# Mus musculus Tmem43 (Transmembrane protein 43) (entries 1 to 221 of 442)

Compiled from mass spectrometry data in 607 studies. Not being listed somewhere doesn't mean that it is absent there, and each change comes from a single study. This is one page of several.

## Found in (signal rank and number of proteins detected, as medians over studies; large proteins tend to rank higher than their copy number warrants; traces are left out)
- superior mesenteric artery	rank 84 of 2400 (1 study)
- lymph node fibroblastic reticular cells	rank 99 of 2800 (1 study)
- gonadal white adipose tissue	rank 69 of 1000 (1 study)
- hepatoma cells	rank 270 of 8600 (1 study)
- back skin dermis	rank 140 of 1900 (1 study)
- ear dermis	rank 150 of 2000 (1 study)
- nucleus pulposus	rank 220 of 4300 (1 study)
- GT1-7 cells	rank 210 of 3700 (1 study)
- AML cells	rank 270 of 5600 (1 study)
- gonadal adipose tissue	rank 290 of 6400 (1 study)
- paw skin	rank 320 of 6900 (2 studies, 320 to 330)
- gonadal white adipocytes	rank 380 of 7600 (1 study)
- bone marrow inflammatory monocytes	rank 370 of 6700 (1 study)
- epididymal white adipose tissue	rank 330 of 4800 (5 studies, 110 to 960)
- thoracic aorta	rank 330 of 4400 (2 studies, 280 to 380)
- dorsal root ganglion macrophages	rank 220 of 1900 (1 study)
- subcutaneous adipose tissue	rank 420 of 6200 (2 studies, 200 to 630)
- pericytes	rank 380 of 5000 (1 study)
- liver-recruited macrophages	rank 410 of 4600 (1 study)
- visceral adipose tissue	rank 490 of 6300 (2 studies, 210 to 760)
- subcutaneous white adipose tissue	rank 480 of 6100 (3 studies, 340 to 610)
- granulosa cells	rank 370 of 3200 (1 study)
- adipose tissue	rank 530 of 6500 (1 study)
- bone marrow neutrophils	rank 420 of 4000 (3 studies, 340 to 1500)
- calvarial osteoblasts	rank 460 of 4800 (1 study)
- alveolar macrophages	rank 430 of 4000 (1 study)
- spinal cord macrophages	rank 640 of 8400 (1 study)
- aortic arch	rank 320 of 1900 (2 studies, 220 to 410)
- pulmonary artery smooth muscle cells	rank 360 of 2200 (1 study)
- aortic root	rank 380 of 2400 (1 study)
- muscle stem cells	rank 620 of 5900 (2 studies, 600 to 640)
- preosteoclasts	rank 600 of 5600 (1 study)
- aorta	rank 430 of 2800 (6 studies, 170 to 610)
- J774A.1 cells	rank 660 of 5900 (1 study)
- C2C12 myotubes	rank 520 of 3700 (4 studies, 310 to 870)
- lineage-negative bone marrow cells	rank 560 of 4000 (1 study)
- inhibitory forebrain neurons	rank 550 of 3800 (1 study)
- podocytes	rank 660 of 5500 (2 studies, 490 to 830)
- tenocytes	rank 720 of 6200 (1 study)
- kidney glomerulus	rank 860 of 8800 (1 study)
- EpH4 cells	rank 390 of 1800 (1 study)
- cortical astrocytes	rank 580 of 3900 (2 studies, 560 to 600)
- γδT17 cells	rank 730 of 6100 (1 study)
- blood myeloid cells	rank 730 of 6000 (1 study)
- cortical cultures (Mus musculus with Human alphaherpesvirus 1)	rank 620 of 4100 (1 study)
- middle cerebral artery	rank 320 of 1100 (1 study)
- TtT/GF cells	rank 440 of 2000 (1 study)
- mesangial cells	rank 590 of 3500 (1 study)
- blood basophils	rank 610 of 3700 (1 study)
- skin	rank 520 of 2600 (4 studies, 370 to 1100)
- cerebral microvessels	rank 490 of 2300 (1 study)
- hematopoietic progenitor cells	rank 840 of 6600 (1 study)
- primary myoblasts	rank 750 of 5000 (2 studies, 580 to 920)
- small mesenteric artery	rank 350 of 1100 (1 study)
- trachea	rank 380 of 1300 (1 study)
- cultured microglia	rank 900 of 7000 (1 study)
- cortical cultures	rank 700 of 4200 (1 study)
- bone marrow monocytes	rank 700 of 4100 (1 study)
- glomerular endothelial cells	rank 690 of 4000 (1 study)
- naive CD4+ T cells	rank 680 of 3800 (3 studies, 520 to 1100)
- C2C12 cells	rank 860 of 6100 (2 studies, 710 to 1000)
- 3T3-L1 adipocytes	rank 610 of 3000 (1 study)
- skin fibroblasts	rank 830 of 5400 (1 study)
- Pfa1 embryonic fibroblasts	rank 500 of 1900 (1 study)
- Y1 cells	rank 680 of 3400 (1 study)
- synovial fluid cells	rank 650 of 3100 (1 study)
- Hepa 1-6 cells	rank 910 of 6100 (2 studies, 730 to 1100)
- glomeruli	rank 1200 of 9700 (1 study)
- MEF cells	rank 840 of 5100 (1 study)
- saliva	rank 610 of 2700 (1 study)
- IMG microglial cells	rank 1100 of 7700 (2 studies, 1000 to 1100)
- splenic red pulp macrophages	rank 960 of 6400 (1 study)
- leukemia stem cells	rank 940 of 6100 (2 studies, 770 to 1100)
- NIH-3T3 cells	rank 820 of 4600 (8 studies, middle half 600 to 980)
- alveolar type 2 cells	rank 740 of 3700 (1 study)
- embryonic fibroblasts	rank 850 of 4800 (26 studies, middle half 560 to 1200)
- lung neutrophils	rank 770 of 4000 (2 studies, 370 to 1200)
- Hoxb8-derived macrophages	rank 890 of 5100 (2 studies, 330 to 1500)
- CLU177 cells	rank 800 of 4100 (1 study)
- MIN6 cells	rank 940 of 5600 (2 studies, 870 to 1000)
- AML12 cells	rank 800 of 4100 (3 studies, 700 to 1000)
- bone marrow-derived macrophages	rank 750 of 3600 (13 studies, middle half 650 to 780)
- N9 microglia	rank 990 of 6300 (1 study)
- spleen B cells	rank 970 of 5900 (2 studies, 910 to 1000)
- bone marrow-derived dendritic cells	rank 680 of 2900 (2 studies, 620 to 730)
- forepaw	rank 740 of 3500 (1 study)
- forearm bone	rank 1000 of 6400 (1 study)
- bone marrow-derived macrophages (Mus musculus with Mycobacterium avium)	rank 590 of 2100 (1 study)
- cortico-hippocampal neurons	rank 790 of 3800 (1 study)
- heart endothelial cells	rank 370 of 820 (1 study)
- pancreatic cancer cells	rank 1100 of 7100 (1 study)
- lung endothelial cells	rank 390 of 900 (1 study)
- bEnd.3 cells	rank 970 of 5300 (2 studies, 860 to 1100)
- fibroblasts	rank 1100 of 6400 (2 studies, 780 to 1400)
- cancer-associated fibroblasts	rank 1000 of 5500 (1 study)
- Hoxb8-derived neutrophils	rank 850 of 3900 (1 study)
- lung	rank 1000 of 5400 (20 studies, middle half 760 to 1100)
- stomach	rank 1200 of 7700 (3 studies, 950 to 1500)
- hepatocellular carcinoma tumor	rank 450 of 1100 (1 study)
- calvaria	rank 930 of 4600 (1 study)
- sciatic nerve	rank 1100 of 6400 (5 studies, 600 to 1700)
- skeletal muscle endothelial cells	rank 400 of 810 (1 study)
- spinal cord stem cell cultures	rank 980 of 4900 (1 study)
- natural killer cells	rank 950 of 4600 (2 studies, 780 to 1100)
- ovary	rank 1200 of 6900 (2 studies, 1100 to 1300)
- lung fibroblasts	rank 1200 of 7100 (1 study)
- reprogrammed hepatocytes	rank 890 of 3800 (1 study)
- colon epithelium (Mus musculus with Citrobacter rodentium)	rank 1100 of 6300 (1 study)
- femur	rank 1100 of 6200 (1 study)
- activated CD4+ T cells	rank 1000 of 4600 (2 studies, 990 to 1000)
- bone marrow-derived dendritic cells (Mus musculus with Murine coronavirus)	rank 740 of 2600 (1 study)
- pelvis	rank 1200 of 6100 (1 study)
- naive CD8+ T cells	rank 1000 of 4700 (2 studies, 890 to 1200)
- cortical thymic epithelial cells	rank 820 of 2900 (1 study)
- thymus	rank 1300 of 7800 (3 studies, 1000 to 1400)
- intestinal smooth muscle	rank 480 of 960 (1 study)
- large intestine	rank 1300 of 7300 (1 study)
- small cell lung cancer cells	rank 1200 of 5700 (1 study)
- brain endothelial cells	rank 1000 of 4300 (5 studies, 500 to 1200)
- marginal zone B cells	rank 1100 of 4900 (1 study)
- macrophages	rank 1200 of 5500 (2 studies, 340 to 2000)
- splenic marginal zone B cells	rank 1100 of 4900 (1 study)
- peritoneal mast cells	rank 1100 of 4700 (1 study)
- T cells	rank 1100 of 5100 (4 studies, 870 to 1800)
- Neuro-2a cells	rank 1300 of 6900 (3 studies, 1100 to 1600)
- peritoneal macrophages	rank 1300 of 6800 (1 study)
- intestinal epithelial cells	rank 1400 of 7300 (1 study)
- liver endothelial cells	rank 1000 of 4100 (1 study)
- hippocampal neurons	rank 1400 of 7300 (2 studies, 1200 to 1600)
- colon epithelial cells	rank 1100 of 4700 (5 studies, 970 to 1500)
- CD8+ T cells	rank 1400 of 6700 (11 studies, middle half 1000 to 2100)
- NCU10K cells	rank 1000 of 3600 (1 study)
- bone marrow	rank 1100 of 4400 (4 studies, 640 to 1400)
- Hoxb8-FL cells	rank 860 of 2600 (1 study)
- RAW264.7 cells	rank 1200 of 5300 (3 studies, 510 to 1400)
- brown adipose tissue	rank 1200 of 4600 (9 studies, middle half 930 to 1400)
- jejunum	rank 1300 of 5400 (3 studies, 760 to 1700)
- intestinal crypt (Paneth cell-enriched)	rank 540 of 1000 (1 study)
- pancreatic islets	rank 1300 of 5900 (5 studies, 830 to 1500)
- immortalized bone marrow-derived macrophages	rank 1300 of 5700 (2 studies, 420 to 2200)
- abscess interface (Mus musculus with Staphylococcus aureus)	rank 820 of 2200 (1 study)
- tendon	rank 960 of 3000 (2 studies, 530 to 1400)
- dorsal root ganglion	rank 1600 of 7900 (3 studies, 1400 to 1800)
- astrocytes	rank 1500 of 6800 (2 studies, 640 to 2300)
- B16-F10 cells	rank 1500 of 7400 (1 study)
- back skin	rank 1100 of 3600 (1 study)
- liver sinusoidal endothelial cells	rank 1500 of 6500 (1 study)
- osteoclasts	rank 1100 of 3400 (1 study)
- neural stem cells	rank 1200 of 4000 (3 studies, 930 to 1700)
- kidney (Mus musculus with Mouse kidney parvovirus)	rank 850 of 2100 (1 study)
- microglia	rank 1400 of 6000 (9 studies, middle half 1000 to 1600)
- ileum	rank 1200 of 3800 (2 studies, 470 to 1800)
- lung tumor	rank 1300 of 5000 (2 studies, 830 to 1800)
- CT26 cells	rank 860 of 2100 (1 study)
- LM3 cells	rank 1400 of 5800 (1 study)
- B16 cells	rank 1400 of 5600 (1 study)
- spleen	rank 1600 of 6600 (11 studies, middle half 1300 to 1900)
- cornea	rank 650 of 1100 (1 study)
- CD4+ T cells	rank 1600 of 6600 (8 studies, middle half 1400 to 2500)
- embryonic cerebral cortex	rank 1500 of 6200 (2 studies, 1400 to 1700)
- gastric epithelial cells	rank 1300 of 4400 (1 study)
- B cells	rank 1500 of 6000 (3 studies, 1200 to 4700)
- spinal cord neural stem cells	rank 1400 of 5400 (1 study)
- LLC cells	rank 1500 of 5500 (1 study)
- mast cells	rank 1600 of 6600 (1 study)
- cytotoxic T cells	rank 1600 of 6600 (5 studies, 1400 to 2400)
- heart left ventricle	rank 1500 of 5000 (3 studies, 1400 to 1600)
- intestinal villus	rank 660 of 1000 (1 study)
- skeletal muscle fibers	rank 890 of 1800 (1 study)
- E0771 cells	rank 1600 of 6000 (1 study)
- cortical neurons	rank 1600 of 5800 (6 studies, 660 to 3600)
- activated B cells	rank 1800 of 7800 (2 studies, 1700 to 2000)
- mini-oocytes	rank 1600 of 6000 (1 study)
- primary neurons	rank 2000 of 9200 (1 study)
- distal colon	rank 1600 of 6000 (1 study)
- blood progenitor cells	rank 1900 of 8300 (1 study)
- forebrain	rank 1900 of 7600 (1 study)
- gastrocnemius muscle	rank 1300 of 3400 (5 studies, 1100 to 1800)
- right atrium	rank 1600 of 5500 (2 studies, 860 to 2400)
- peritoneal exudate cells	rank 1500 of 4700 (1 study)
- colon (Mus musculus with Citrobacter rodentium)	rank 1500 of 4700 (1 study)
- immortalized macrophages	rank 1300 of 3400 (2 studies, 1200 to 1400)
- diaphragm	rank 1800 of 6100 (1 study)
- Pfa1 cells	rank 1400 of 4100 (1 study)
- proximal colon	rank 1700 of 5900 (1 study)
- colon	rank 1300 of 3400 (11 studies, middle half 1300 to 1500)
- soleus muscle	rank 1500 of 4500 (6 studies, 1200 to 1900)
- spermatocytes	rank 1900 of 7000 (1 study)
- MutuDC cells	rank 1900 of 6400 (1 study)
- left atrium	rank 1700 of 5300 (2 studies, 960 to 2400)
- glomerulus	rank 1500 of 4200 (5 studies, 1400 to 2500)
- BMA3.1A7 cells	rank 1700 of 5500 (1 study)
- pancreatic epithelial cells	rank 1700 of 5400 (1 study)
- monocytic MDSCs	rank 1000 of 1900 (1 study)
- skeletal muscle	rank 1400 of 3600 (11 studies, middle half 1100 to 1700)
- right ventricle	rank 1700 of 4800 (2 studies, 1300 to 2000)
- Ba/F3 cells	rank 1800 of 5300 (2 studies, 1100 to 2400)
- mixed forebrain culture	rank 1400 of 3300 (1 study)
- sperm	rank 1700 of 4600 (2 studies, 1300 to 2000)
- cerebellum	rank 2000 of 6300 (6 studies, 1800 to 2800)
- cecum	rank 1600 of 4200 (1 study)
- kidney abscess (Mus musculus with Staphylococcus aureus)	rank 1100 of 2100 (1 study)
- cortical neurons (Mus musculus with West Nile virus)	rank 1700 of 4800 (1 study)
- Hoxb8 progenitor cells	rank 1700 of 4800 (1 study)
- intestine	rank 2200 of 7600 (3 studies, 1400 to 3900)
- oocytes	rank 1300 of 2800 (4 studies, 1300 to 1900)
- embryo head	rank 2200 of 7400 (1 study)
- late 2-cell embryo	rank 1800 of 5200 (2 studies, 1800 to 1900)
- LSK hematopoietic stem and progenitor cells	rank 1000 of 1500 (1 study)
- hepatocytes	rank 2200 of 7100 (2 studies, 1300 to 3000)
- full-grown oocytes	rank 1600 of 3800 (2 studies)
- MII oocytes	rank 1900 of 5200 (2 studies, 1800 to 2000)
- retinal progenitor cells	rank 1800 of 4700 (1 study)
- pancreas	rank 2200 of 7400 (2 studies, 2000 to 2500)
- late 1-cell embryo	rank 1900 of 5200 (2 studies, 1800 to 1900)
- cardiomyocytes	rank 2000 of 5800 (2 studies, 1500 to 2500)
- small intestine	rank 2000 of 6000 (2 studies, 1800 to 2300)
- cardiac outflow tract	rank 2100 of 6200 (1 study)
- cortex	rank 2200 of 6700 (1 study)
- left ventricle	rank 1900 of 4800 (3 studies, 1400 to 2000)
- circle of Willis	rank 1700 of 4000 (1 study)